At3g48200 (Transmembrane protein), Arabidopsis thaliana

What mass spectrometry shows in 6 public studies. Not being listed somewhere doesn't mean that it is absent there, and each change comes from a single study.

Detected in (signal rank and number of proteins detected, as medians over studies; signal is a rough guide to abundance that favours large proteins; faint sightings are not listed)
- whole plant [#3900 of 8500 (2 studies, 3800 to 4100)]

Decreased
- nitrogen starvation vs control with nitrogen — Arabidopsis thaliana Col-0 plants — 9× (n=4)

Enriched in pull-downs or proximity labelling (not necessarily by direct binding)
- TurboID-YFP-LTI6b pull-down vs no-bait background control, in Col-0 — streptavidin pull-downs from 5-day-old Arabidopsis thaliana whole seedlings — quantified only in Col-0 LTI6b bait (n=3)
- TurboID-YFP-LTI6b pull-down vs no-bait background control, in cesa3je5 — streptavidin pull-downs from 5-day-old Arabidopsis thaliana whole seedlings — quantified only in je5 LTI6b bait (n=3)
- TurboID-YFP-LTI6b pull-down vs untagged Col-0 background — streptavidin pull-downs from biotin-treated Col-0 seedlings expressing TurboID-YFP-LTI6b vs streptavidin pull-downs from biotin-treated Col-0 seedlings without TurboID construct — quantified only in LTI6b in Col-0 (n=3)
- TurboID-YFP-LTI6b pull-down vs untagged rhm1-1 background — streptavidin pull-downs from biotin-treated rhm1-1 mutant seedlings expressing TurboID-YFP-LTI6b vs streptavidin pull-downs from biotin-treated rhm1-1 mutant seedlings without TurboID construct — quantified only in LTI6b in rhm1-1 (n=3)
- TurboID-ROP6 pull-down vs TurboID-YFP alone, both mock-treated — streptavidin pull-downs from 7-day-old Arabidopsis thaliana seedlings expressing TurboID-Venus-ROP6 vs streptavidin pull-downs from 7-day-old Arabidopsis thaliana seedlings expressing TurboID-YFP — quantified only in ROP6 mock (n=3)
- TurboID-ROP6 pull-down vs TurboID-YFP alone, both IAA-treated — streptavidin pull-downs from 7-day-old Arabidopsis thaliana seedlings expressing TurboID-Venus-ROP6 vs streptavidin pull-downs from 7-day-old Arabidopsis thaliana seedlings expressing TurboID-YFP — 14× (n=3)
- NRL5-miniTurbo pull-down vs promoter-only YFP-miniTurbo, both on control plates — miniTurbo proximity-labelling pull-downs from Arabidopsis thaliana seedlings — 4.6× (n=6)
- NRL5-miniTurbo pull-down vs promoter-only YFP-miniTurbo, both under low water potential — miniTurbo proximity-labelling pull-downs from Arabidopsis thaliana seedlings — 5.7× (n=4)
- NRL5 P335L-miniTurbo pull-down vs promoter-only YFP-miniTurbo, both on control plates — miniTurbo proximity-labelling pull-downs from Arabidopsis thaliana seedlings — 2.9× (n=6)

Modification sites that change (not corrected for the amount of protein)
- K799 ubiquitination (K-ε-GG) (AT3G48200): dexamethasone (10 µM, 6 h, VND7 induction) vs mock, in VND7-VP16-GR line — 10-day-old Arabidopsis thaliana seedlings — 1.8× lower (n=4)